Title: Oryza sativa Os04g0129500 – Os04g0129500 protein [Q0JF82]

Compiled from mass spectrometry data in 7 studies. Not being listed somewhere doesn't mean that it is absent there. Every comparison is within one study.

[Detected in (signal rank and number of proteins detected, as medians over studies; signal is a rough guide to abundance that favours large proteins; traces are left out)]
cultured cells | no. 500 of 1900 (1 study)
shoot (Oryza sativa with Rhizoctonia solani) | no. 950 of 4300 (1 study)
shoot | no. 980 of 4300 (1 study)
seed | no. 1500 of 6000 (1 study)
seedling | no. 1300 of 4200 (1 study)
leaf | no. 2100 of 7700 (4 studies, 1200 to 2800)

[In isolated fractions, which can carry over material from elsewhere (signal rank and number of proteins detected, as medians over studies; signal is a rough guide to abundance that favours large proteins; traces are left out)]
shoot, extracellular vesicles | no. 1100 of 3900 (1 study)